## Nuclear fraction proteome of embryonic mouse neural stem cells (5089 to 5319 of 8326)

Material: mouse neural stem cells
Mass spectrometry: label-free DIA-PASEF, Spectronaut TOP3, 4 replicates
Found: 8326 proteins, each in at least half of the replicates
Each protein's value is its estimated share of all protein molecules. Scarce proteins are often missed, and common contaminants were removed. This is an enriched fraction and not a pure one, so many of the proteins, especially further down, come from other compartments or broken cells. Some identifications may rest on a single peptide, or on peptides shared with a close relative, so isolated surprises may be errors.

A-kinase anchor protein 1, mitochondrial (Akap1) [O08715]: 16 ppm, known location: mitochondrion and endoplasmic reticulum; Spermatogenesis-associated protein 13 (Spata13) [Q5DU57]: 16 ppm, known location: cytoplasm and cell projection; U2 small nuclear ribonucleoprotein auxiliary factor 35 kDa subunit-related protein 2 (Zrsr2) [Q62377]: 16 ppm, known location: nucleus; Vacuolar protein sorting-associated protein 4B (Vps4b) [P46467]: 16 ppm, known location: late endosome membrane; Folliculin (Flcn) [Q8QZS3]: 16 ppm, detected in 3 of 4, known location: lysosome and cytoplasm; Dystrophin (Dmd) [P11531]: 16 ppm, known location: cell membrane and sarcolemma; Mannan-binding lectin serine protease 1 (Masp1) [P98064]: 16 ppm, known location: secreted; Tigger transposable element-derived protein 2 (Tigd2) [Q0VBL1]: 16 ppm, known location: nucleus; Uridine 5'-monophosphate synthase (Umps) [P13439]: 16 ppm; Long-chain-fatty-acid--CoA ligase 6 (Acsl6) [Q91WC3]: 16 ppm, known location: mitochondrion and peroxisome; Dymeclin (Dym) [Q8CHY3]: 16 ppm, known location: cytoplasm and Golgi; Zinc finger protein 574 (Znf574) [Q8BY46]: 16 ppm, detected in 3 of 4, known location: nucleus; Transcription factor HES-1 (Hes1) [P35428]: 16 ppm, known location: nucleus; E3 ubiquitin-protein ligase Midline-1 (Mid1) [O70583]: 16 ppm, known location: cytoplasm and cytoskeleton; Sentrin-specific protease 6 (Senp6) [Q6P7W0]: 16 ppm, known location: nucleus; TATA box-binding protein-associated factor RNA polymerase I subunit D (Taf1d) [Q9D4V4]: 16 ppm, known location: nucleus; Pyruvate dehydrogenase phosphatase regulatory subunit, mitochondrial (Pdpr) [Q7TSQ8]: 16 ppm, detected in 3 of 4, known location: mitochondrion; Bifunctional 3'-phosphoadenosine 5'-phosphosulfate synthase 1 (Papss1) [Q60967]: 16 ppm; Coiled-coil domain-containing protein 112 (Ccdc112) [A0AUP1]: 16 ppm, known location: cytoplasm and cytoskeleton.
Cell division control protein 6 homolog (Cdc6) [O89033]: 16 ppm, known location: nucleus and cytoplasm; Proteasome inhibitor PI31 subunit (Psmf1) [Q8BHL8]: 16 ppm, known location: cytoplasm and endoplasmic reticulum; Casein kinase I isoform gamma-2 (Csnk1g2) [Q8BVP5]: 16 ppm, known location: cytoplasm and cell cortex; 3-keto-steroid reductase/17-beta-hydroxysteroid dehydrogenase 7 (Hsd17b7) [O88736]: 16 ppm, detected in 3 of 4, known location: endoplasmic reticulum; LIM and SH3 domain protein 1 (Lasp1) [Q61792]: 16 ppm, known location: cytoplasm and cell cortex; Exonuclease 1 (Exo1) [Q9QZ11]: 16 ppm, known location: nucleus; Rho GTPase-activating protein 12 (Arhgap12) [Q8C0D4]: 16 ppm; Beta-2-syntrophin (Sntb2) [Q61235]: 16 ppm, known location: membrane and cytoplasmic vesicle; Methionine adenosyltransferase 2 subunit beta (Mat2b) [Q99LB6]: 16 ppm; Rho GTPase-activating protein 33 (Arhgap33) [Q80YF9]: 16 ppm, known location: cell membrane; Mitochondrial import inner membrane translocase subunit Tim29 (Timm29) [Q8BGX2]: 16 ppm, known location: mitochondrion; Protein lin-28 homolog B (Lin28b) [Q45KJ6]: 16 ppm, known location: nucleus and nucleolus; Zinc finger protein 57 (Zfp57) [Q8C6P8]: 16 ppm, known location: nucleus; Malonyl-CoA decarboxylase, mitochondrial (Mlycd) [Q99J39]: 16 ppm, known location: cytoplasm and mitochondrion; Neuropilin-2 (Nrp2) [O35375]: 16 ppm, known location: membrane; Prostate tumor-overexpressed gene 1 protein homolog (Ptov1) [Q91VU8]: 16 ppm, known location: cytoplasm and nucleus; NHS-like protein 1 (Nhsl1) [Q8CAF4]: 16 ppm; Vacuolar protein sorting-associated protein 4A (Vps4a) [Q8VEJ9]: 16 ppm, known location: late endosome membrane and midbody; Target of Myb1 membrane trafficking protein (Tom1) [O88746]: 16 ppm, known location: cytoplasm and endosome membrane.
Zinc finger and SCAN domain-containing protein 2 (Zscan2) [Q07230]: 16 ppm, known location: nucleus; Zinc finger and BTB domain-containing protein 7A (Zbtb7a) [O88939]: 16 ppm, known location: nucleus; ADP-ribosylation factor-binding protein GGA3 (Gga3) [Q8BMI3]: 16 ppm, known location: Golgi and endosome membrane; Translation initiation factor eIF2B subunit alpha (Eif2b1) [Q99LC8]: 16 ppm, known location: cytoplasm and cytosol; Cysteine-rich protein 2-binding protein (Kat14) [Q8CID0]: 16 ppm, known location: nucleus and cytoplasm; NADH-ubiquinone oxidoreductase chain 5 (Mtnd5) [P03921]: 16 ppm, known location: mitochondrion; Ubiquitin-conjugating enzyme E2 Z (Ube2z) [Q3UE37]: 16 ppm, known location: cytoplasm and nucleus; tRNA-dihydrouridine(47) synthase [NAD(P)(+)]-like (Dus3l) [Q91XI1]: 16 ppm; Large ribosomal subunit protein bL35m (Mrpl35) [Q9CQL6]: 16 ppm, detected in 3 of 4, known location: mitochondrion; Endothelial cell-specific chemotaxis regulator (Ecscr) [Q3TZW0]: 16 ppm, detected in 3 of 4, known location: cell membrane and cytoplasm; DNA repair protein XRCC4 (Xrcc4) [Q924T3]: 16 ppm, known location: nucleus and chromosome; Microtubule-associated protein tau (Mapt) [P10637]: 16 ppm, known location: cytoplasm and cytosol; TATA element modulatory factor (Tmf1) [B9EKI3]: 16 ppm, detected in 3 of 4, known location: cytoplasm and nucleus; Microtubule cross-linking factor 1 (Mtcl1) [Q3UHU5]: 16 ppm, known location: lateral cell membrane and apical cell membrane; Mediator of RNA polymerase II transcription subunit 9 (Med9) [Q8VCS6]: 16 ppm, known location: nucleus; Glutathione S-transferase LANCL1 (Lancl1) [O89112]: 16 ppm, known location: cytoplasm and cell membrane; KN motif and ankyrin repeat domain-containing protein 3 (Kank3) [Q9Z1P7]: 16 ppm; Protein HGH1 homolog (Hgh1) [Q8C3I8]: 16 ppm; Gephyrin (Gphn) [Q8BUV3]: 16 ppm, known location: postsynaptic cell membrane and cell membrane.
BTB/POZ domain-containing protein 9 (Btbd9) [Q8C726]: 16 ppm; Centromere protein I (Cenpi) [Q8K1K4]: 16 ppm, known location: nucleus and chromosome; Choline transporter-like protein 1 (Slc44a1) [Q6X893]: 16 ppm, known location: cell membrane and mitochondrion; D-aminoacyl-tRNA deacylase 1 (Dtd1) [Q9DD18]: 16 ppm, known location: nucleus and cytoplasm; Protein O-linked-mannose beta-1,4-N-acetylglucosaminyltransferase 2 (Pomgnt2) [Q8BW41]: 16 ppm, known location: endoplasmic reticulum; Peroxisome biogenesis factor 2 (Pex2) [P55098]: 16 ppm, known location: peroxisome; Transcription initiation factor TFIID subunit 13 (Taf13) [P61216]: 16 ppm, known location: nucleus; Dual specificity mitogen-activated protein kinase kinase 7 (Map2k7) [Q8CE90]: 16 ppm, known location: nucleus and cytoplasm; TraB domain-containing protein (Trabd) [Q99JY4]: 16 ppm; Nonsense-mediated mRNA decay factor SMG7 (Smg7) [Q5RJH6]: 16 ppm, known location: cytoplasm and nucleus; Protein Mis18-alpha (Mis18a) [Q9CZJ6]: 16 ppm, known location: nucleus and chromosome; Protein Njmu-R1 (Q9CYI0): 16 ppm; Nucleoside diphosphate kinase 6 (Nme6) [O88425]: 16 ppm; Nuclear receptor-binding protein (Nrbp1) [Q99J45]: 16 ppm, known location: cytoplasm and cell cortex; Angiopoietin-related protein 2 (Angptl2) [Q9R045]: 16 ppm, known location: secreted; Transmembrane protein 47 (Tmem47) [Q9JJG6]: 16 ppm, known location: membrane and cell junction; Zinc finger protein 32 (Znf32) [Q80V23]: 16 ppm, known location: nucleus; SH2B adapter protein 2 (Sh2b2) [Q9JID9]: 16 ppm, known location: cytoplasm and cell membrane; 1,5-anhydro-D-fructose reductase (Akr1e2) [Q9DCT1]: 16 ppm, known location: cytoplasm.
WD repeat and FYVE domain-containing protein 3 (Wdfy3) [Q6VNB8]: 16 ppm, known location: nucleus and cytoplasm; Formin-like protein 3 (Fmnl3) [Q6ZPF4]: 16 ppm, known location: cytoplasm and cell membrane; tRNA-splicing endonuclease subunit Sen15 (Tsen15) [Q8R3W5]: 16 ppm, known location: nucleus and nucleolus; Transcriptional regulator QRICH1 (Qrich1) [Q3UA37]: 16 ppm, known location: nucleus and cytoplasm; HEAT repeat-containing protein 5A (Heatr5a) [Q5PRF0]: 16 ppm; COMM domain-containing protein 3 (Commd3) [Q63829]: 16 ppm, known location: cytoplasm and nucleus; Cytosolic iron-sulfur assembly component 2B (Ciao2b) [Q9D187]: 16 ppm, known location: nucleus and cytoplasm; Xaa-Pro dipeptidase (Pepd) [Q11136]: 16 ppm; Prolyl 3-hydroxylase 2 (P3h2) [Q8CG71]: 16 ppm, known location: endoplasmic reticulum and sarcoplasmic reticulum; Lys-63-specific deubiquitinase BRCC36 (Brcc3) [P46737]: 16 ppm, known location: nucleus and cytoplasm; Phosphatidylinositol 4-kinase type 2-alpha (Pi4k2a) [Q2TBE6]: 16 ppm, known location: Golgi and membrane raft; StAR-related lipid transfer protein 7, mitochondrial (Stard7) [Q8R1R3]: 16 ppm, known location: mitochondrion; Probable ribonuclease ZC3H12C (Zc3h12c) [Q5DTV4]: 16 ppm; Ras-related protein Rab-13 (Rab13) [Q9DD03]: 16 ppm, known location: cell membrane and cytoplasmic vesicle membrane; Mitochondrial potassium channel (Ccdc51) [Q3URS9]: 16 ppm, known location: mitochondrion; Mannosyl-oligosaccharide 1,2-alpha-mannosidase IB (Man1a2) [P39098]: 16 ppm, known location: Golgi; Structure-specific endonuclease subunit SLX4 (Slx4) [Q6P1D7]: 16 ppm, known location: nucleus; Multimerin-1 (Mmrn1) [B2RPV6]: 16 ppm, known location: secreted; Ubiquitin domain-containing protein 2 (Ubtd2) [Q6PGH0]: 16 ppm, known location: cytoplasm.
Vasculin (Gpbp1) [Q6NXH3]: 16 ppm, known location: nucleus; Evolutionarily conserved signaling intermediate in Toll pathway, mitochondrial (Ecsit) [Q9QZH6]: 16 ppm, known location: cytoplasm and nucleus; Phospholipid-transporting ATPase IA (Atp8a1) [P70704]: 16 ppm, known location: cytoplasmic vesicle and secretory vesicle; Cytoplasmic phosphatidylinositol transfer protein 1 (Pitpnc1) [Q8K4R4]: 16 ppm, known location: cytoplasm and nucleus; Pantothenate kinase 1 (Pank1) [Q8K4K6]: 16 ppm, known location: nucleus and nucleolus; Cytosolic Fe-S cluster assembly factor NUBP2 (Nubp2) [Q9R061]: 16 ppm, known location: nucleus and cytoplasm; MLV-related proviral Env polyprotein (P10404): 16 ppm, known location: virion membrane and cell membrane; Golgi phosphoprotein 3-like (Golph3l) [Q8R088]: 16 ppm, known location: Golgi; Intraflagellar transport protein 57 homolog (Ift57) [Q8BXG3]: 16 ppm, known location: cell projection and cilium; Phosphomevalonate kinase (Pmvk) [Q9D1G2]: 16 ppm, known location: cytoplasm and cytosol; Protein phosphatase 1 regulatory subunit 14B (Ppp1r14b) [Q62084]: 16 ppm, known location: cytoplasm; Aldehyde dehydrogenase family 16 member A1 (Aldh16a1) [Q571I9]: 16 ppm; SAC3 domain-containing protein 1 (Sac3d1) [A6H687]: 16 ppm, known location: cytoplasm and cytoskeleton; Actin-like protein 6B (Actl6b) [Q99MR0]: 16 ppm, known location: nucleus; DnaJ homolog subfamily B member 14 (Dnajb14) [Q149L6]: 16 ppm, detected in 3 of 4, known location: endoplasmic reticulum and nucleus; Guanine nucleotide exchange factor for Rab-3A (Rab3il1) [Q8VDV3]: 16 ppm; Membrane-bound acylglycerophosphatidylinositol O-acyltransferase MBOAT7 (Mboat7) [Q8CHK3]: 16 ppm, known location: endoplasmic reticulum; Transmembrane protein 177 (Tmem177) [Q8BPE4]: 16 ppm, detected in 3 of 4, known location: mitochondrion; Thyroid hormone receptor alpha (Thra) [P63058]: 16 ppm, known location: nucleus and cytoplasm.
Cytosolic acyl coenzyme A thioester hydrolase (Acot7) [Q91V12]: 16 ppm, known location: cytoplasm and cytosol; Zinc finger protein 518B (Znf518b) [B2RRE4]: 16 ppm, known location: nucleus; Fasciculation and elongation protein zeta-1 (Fez1) [Q8K0X8]: 16 ppm, known location: cytoplasm and cytoskeleton; Intraflagellar transport protein 52 homolog (Ift52) [Q62559]: 15 ppm, known location: cell projection and cilium; Lysophospholipid acyltransferase LPCAT4 (Lpcat4) [Q6NVG1]: 15 ppm, detected in 3 of 4, known location: endoplasmic reticulum; Proline-rich protein 11 (Prr11) [Q8BHE0]: 15 ppm, detected in 3 of 4, known location: cytoplasm; CAP-Gly domain-containing linker protein 3 (Clip3) [B9EHT4]: 15 ppm, known location: cell membrane and cytoplasm; Annexin A3 (Anxa3) [O35639]: 15 ppm; RNA-binding protein 4B (Rbm4b) [Q8VE92]: 15 ppm, known location: nucleus and nucleolus; Filamin-C (Flnc) [Q8VHX6]: 15 ppm, known location: cytoplasm and membrane; rRNA methyltransferase 1, mitochondrial (Mrm1) [Q99J25]: 15 ppm, known location: mitochondrion; INO80 complex subunit D (Ino80d) [Q66JY2]: 15 ppm, known location: nucleus; Zinc finger and SCAN domain-containing protein 20 (Zscan20) [B2KFW1]: 15 ppm, known location: nucleus; Acyl-coenzyme A thioesterase 9, mitochondrial (Acot9) [Q9R0X4]: 15 ppm, detected in 3 of 4, known location: mitochondrion; Zinc finger and SCAN domain-containing protein 12 (Zscan12) [Q9Z1D7]: 15 ppm, known location: nucleus; ADP-ribose glycohydrolase MACROD1 (Macrod1) [Q922B1]: 15 ppm, known location: nucleus; 2',3'-cyclic-nucleotide 3'-phosphodiesterase (Cnp) [P16330]: 15 ppm, known location: membrane and melanosome; UV excision repair protein RAD23 homolog A (Rad23a) [P54726]: 15 ppm, known location: nucleus; Tyrosine-protein phosphatase non-receptor type 4 (Ptpn4) [Q9WU22]: 15 ppm, known location: cell membrane and cytoplasm.
Protein CASC3 (Casc3) [Q8K3W3]: 15 ppm, known location: cytoplasm and perinuclear region; Mis18-binding protein 1 (Mis18bp1) [Q80WQ8]: 15 ppm, known location: nucleus and chromosome; RNA binding protein fox-1 homolog 3 (Rbfox3) [Q8BIF2]: 15 ppm, known location: nucleus and cytoplasm; Peptidyl-prolyl cis-trans isomerase NIMA-interacting 1 (Pin1) [Q9QUR7]: 15 ppm, known location: nucleus and cytoplasm; Mitochondrial mRNA pseudouridine synthase Rpusd3 (Rpusd3) [Q14AI6]: 15 ppm, known location: mitochondrion; Syndecan-4 (Sdc4) [O35988]: 15 ppm, known location: membrane and secreted; Ubiquitin carboxyl-terminal hydrolase 34 (Usp34) [Q6ZQ93]: 15 ppm; Ubiquitin carboxyl-terminal hydrolase 22 (Usp22) [Q5DU02]: 15 ppm, known location: nucleus and cytoplasm; Centrosomal protein of 19 kDa (Cep19) [Q9CQA8]: 15 ppm, known location: cytoplasm and cytoskeleton; Transportin-2 (Tnpo2) [Q99LG2]: 15 ppm, known location: cytoplasm and nucleus; General transcription factor IIH subunit 5 (Gtf2h5) [Q8K2X8]: 15 ppm, known location: nucleus and cytoplasm; Uncharacterized protein C9orf85 homolog (Q9CQ90): 15 ppm; Protein-tyrosine sulfotransferase 1 (Tpst1) [O70281]: 15 ppm, known location: Golgi; Small integral membrane protein 12 (Smim12) [Q78RX3]: 15 ppm, detected in 3 of 4, known location: membrane; Developmentally-regulated GTP-binding protein 2 (Drg2) [Q9QXB9]: 15 ppm, known location: nucleus and cytoplasm; Unconventional myosin-IXb (Myo9b) [Q9QY06]: 15 ppm, known location: cytoplasm and cell cortex; Glycine amidinotransferase, mitochondrial (Gatm) [Q9D964]: 15 ppm, known location: mitochondrion; Serine palmitoyltransferase 2 (Sptlc2) [P97363]: 15 ppm, known location: endoplasmic reticulum; Anoctamin-8 (Ano8) [Q6PB70]: 15 ppm, known location: cell membrane.
Transcription factor E2F5 (E2f5) [Q61502]: 15 ppm, known location: nucleus; Krueppel-like factor 16 (Klf16) [P58334]: 15 ppm, known location: nucleus; Probable proline--tRNA ligase, mitochondrial (Pars2) [Q8CFI5]: 15 ppm, known location: mitochondrion; Alanine aminotransferase 2 (Gpt2) [Q8BGT5]: 15 ppm; WD repeat-containing protein 7 (Wdr7) [Q920I9]: 15 ppm; Delta-1-pyrroline-5-carboxylate dehydrogenase, mitochondrial (Aldh4a1) [Q8CHT0]: 15 ppm, known location: mitochondrion; Armadillo repeat-containing protein 1 (Armc1) [Q9D7A8]: 15 ppm, known location: cytoplasm and mitochondrion; Valine--tRNA ligase, mitochondrial (Vars2) [Q3U2A8]: 15 ppm, known location: mitochondrion; Coiled-coil and C2 domain-containing protein 1B (Cc2d1b) [Q8BRN9]: 15 ppm, known location: nucleus; Serine/threonine-protein kinase ATR (Atr) [Q9JKK8]: 15 ppm, known location: nucleus and chromosome; COMM domain-containing protein 7 (Commd7) [Q8BG94]: 15 ppm, known location: cytoplasmic vesicle; Choline transporter-like protein 2 (Slc44a2) [Q8BY89]: 15 ppm, known location: cell membrane and mitochondrion; Calcium-independent phospholipase A2-gamma (Pnpla8) [Q8K1N1]: 15 ppm, known location: endoplasmic reticulum and mitochondrion; Mesoderm induction early response protein 2 (Mier2) [Q3U3N0]: 15 ppm, known location: nucleus; Transcriptional repressor NF-X1 (Nfx1) [B1AY10]: 15 ppm, known location: nucleus; Ras GTPase-activating protein 2 (Rasa2) [P58069]: 15 ppm, known location: cell membrane; Sulfide:quinone oxidoreductase, mitochondrial (Sqor) [Q9R112]: 15 ppm, detected in 3 of 4, known location: mitochondrion; BBSome complex member BBS7 (Bbs7) [Q8K2G4]: 15 ppm, known location: cell projection and cilium membrane; ADP-ribosylation factor-like protein 13B (Arl13b) [Q640N2]: 15 ppm, known location: cell projection and cilium membrane.
Inactive phospholipase C-like protein 2 (Plcl2) [Q8K394]: 15 ppm, known location: cytoplasm; Transmembrane 4 L6 family member 4 (Tm4sf4) [Q91XD3]: 15 ppm, detected in 2 of 4, known location: membrane; Derlin-2 (Derl2) [Q8BNI4]: 15 ppm, detected in 3 of 4, known location: endoplasmic reticulum; Conserved oligomeric Golgi complex subunit 2 (Cog2) [Q921L5]: 15 ppm, detected in 3 of 4, known location: Golgi; Cytochrome c oxidase assembly factor 7 (Coa7) [Q921H9]: 15 ppm, known location: mitochondrion; Peroxisomal membrane protein PEX16 (Pex16) [Q91XC9]: 15 ppm, known location: peroxisome; Zinc finger protein 184 (Zfp184) [Q7TSH9]: 15 ppm, known location: nucleus; Pericentrin (Pcnt) [P48725]: 15 ppm, known location: cytoplasm and cytoskeleton; Fermitin family homolog 3 (Fermt3) [Q8K1B8]: 15 ppm, known location: cell projection and podosome; Arf-GAP with SH3 domain, ANK repeat and PH domain-containing protein 1 (Asap1) [Q9QWY8]: 15 ppm, known location: cytoplasm and membrane; FAST kinase domain-containing protein 2, mitochondrial (Fastkd2) [Q922E6]: 15 ppm, known location: mitochondrion; Deoxyguanosine kinase, mitochondrial (Dguok) [Q9QX60]: 15 ppm, known location: mitochondrion and cytoplasm; WASH complex subunit 4 (Washc4) [Q3UMB9]: 15 ppm, known location: early endosome; Ciliogenesis and planar polarity effector 1 (Cplane1) [Q8CE72]: 15 ppm, known location: membrane and cell projection; Coronin-7 (Coro7) [Q9D2V7]: 15 ppm, known location: Golgi and cytoplasmic vesicle; Alpha-ketoglutarate-dependent dioxygenase FTO (Fto) [Q8BGW1]: 15 ppm, known location: nucleus and cytoplasm; C-Jun-amino-terminal kinase-interacting protein 4 (Spag9) [Q58A65]: 15 ppm, known location: cytoplasm and perinuclear region; Serine/threonine-protein kinase tousled-like 1 (Tlk1) [Q8C0V0]: 15 ppm, known location: nucleus; SAM and SH3 domain-containing protein 1 (Sash1) [P59808]: 15 ppm, detected in 3 of 4, known location: cytoplasm.
Plexin-D1 (Plxnd1) [Q3UH93]: 15 ppm, known location: cell membrane and cell projection; Calcineurin subunit B type 1 (Ppp3r1) [Q63810]: 15 ppm, known location: cytoplasm and cytosol; Deoxycytidylate deaminase (Dctd) [Q8K2D6]: 15 ppm; Mitotic spindle assembly checkpoint protein MAD2B (Mad2l2) [Q9D752]: 15 ppm, known location: nucleus and cytoplasm; Ras-related protein Rab-11A (Rab11a) [P62492]: 15 ppm, detected in 3 of 4, known location: cell membrane and endosome membrane; Bridging integrator 3 (Bin3) [Q9JI08]: 15 ppm, detected in 3 of 4, known location: cytoplasm and cytoskeleton; Methylated-DNA--protein-cysteine methyltransferase (Mgmt) [P26187]: 15 ppm, known location: nucleus; Vacuolar fusion protein CCZ1 homolog (Ccz1) [Q8C1Y8]: 15 ppm, known location: lysosome; Protein kinase C delta type (Prkcd) [P28867]: 15 ppm, known location: cytoplasm and perinuclear region; Protein CLN8 (Cln8) [Q9QUK3]: 15 ppm, detected in 3 of 4, known location: endoplasmic reticulum; Endonuclease G, mitochondrial (Endog) [O08600]: 15 ppm, known location: mitochondrion; Tubulin beta-6 chain (Tubb6) [Q922F4]: 15 ppm, known location: cytoplasm and cytoskeleton; Ribose-phosphate pyrophosphokinase 2 (Prps2) [Q9CS42]: 15 ppm; Heparan-sulfate 6-O-sulfotransferase 1 (Hs6st1) [Q9QYK5]: 15 ppm, known location: membrane; Sodium-dependent neutral amino acid transporter B(0)AT2 (Slc6a15) [Q8BG16]: 15 ppm, detected in 3 of 4, known location: membrane; BTB/POZ domain-containing protein KCTD20 (Kctd20) [Q8CDD8]: 15 ppm, known location: cytoplasm; UBX domain-containing protein 6 (Ubxn6) [Q99PL6]: 15 ppm, known location: cytoplasm and cytosol; Endophilin-B2 (Sh3glb2) [Q8R3V5]: 15 ppm, known location: cytoplasm; Rab GTPase-activating protein 1 (Rabgap1) [A2AWA9]: 15 ppm, known location: cytoplasm and cytosol.
Serine/threonine-protein kinase 25 (Stk25) [Q9Z2W1]: 15 ppm, known location: cytoplasm and Golgi; Divergent protein kinase domain 1B (Dipk1b) [Q99ML4]: 15 ppm, known location: endoplasmic reticulum; TRAF3-interacting protein 1 (Traf3ip1) [Q149C2]: 15 ppm, known location: cytoplasm and cytoskeleton; Protein disulfide isomerase Creld1 (Creld1) [Q91XD7]: 15 ppm, known location: membrane; Amyloid beta A4 precursor protein-binding family B member 1-interacting protein (Apbb1ip) [Q8R5A3]: 15 ppm, known location: cell membrane and cell projection; Rab11 family-interacting protein 1 (Rab11fip1) [Q9D620]: 15 ppm, known location: recycling endosome and cytoplasmic vesicle; WD repeat-containing protein 47 (Wdr47) [Q8CGF6]: 15 ppm, known location: cytoplasm and cytoskeleton; Kinetochore-associated protein 1 (Kntc1) [Q8C3Y4]: 15 ppm, known location: cytoplasm and nucleus; Trafficking protein particle complex subunit 4 (Trappc4) [Q9ES56]: 15 ppm, known location: postsynaptic cell membrane and Golgi; Ephrin type-A receptor 7 (Epha7) [Q61772]: 15 ppm, known location: cell membrane; Glutathione S-transferase A4 (Gsta4) [P24472]: 15 ppm, known location: cytoplasm; 24-hydroxycholesterol 7-alpha-hydroxylase (Cyp39a1) [Q9JKJ9]: 15 ppm, known location: endoplasmic reticulum and microsome membrane; Heparan-alpha-glucosaminide N-acetyltransferase (Hgsnat) [Q3UDW8]: 15 ppm, known location: lysosome; Serine/threonine-protein kinase 10 (Stk10) [O55098]: 15 ppm, known location: cell membrane; Lysosomal alpha-glucosidase (Gaa) [P70699]: 15 ppm, known location: lysosome; Nuclear factor of activated T-cells, cytoplasmic 3 (Nfatc3) [P97305]: 15 ppm, known location: cytoplasm and nucleus; Inhibitor of growth protein 5 (Ing5) [Q9D8Y8]: 15 ppm, known location: nucleus and chromosome; Transcription initiation factor TFIID subunit 4B (Taf4b) [G5E8Z2]: 15 ppm, known location: nucleus and cytoplasm; Induced myeloid leukemia cell differentiation protein Mcl-1 homolog (Mcl1) [P97287]: 15 ppm, known location: membrane and cytoplasm.
GPALPP motifs-containing protein 1 (Gpalpp1) [Q69ZC8]: 15 ppm; Phosphatidylinositol 4-phosphate 5-kinase type-1 gamma (Pip5k1c) [O70161]: 15 ppm, known location: cell membrane and endomembrane system; SHC-transforming protein 1 (Shc1) [P98083]: 15 ppm, detected in 3 of 4, known location: cytoplasm and cell junction.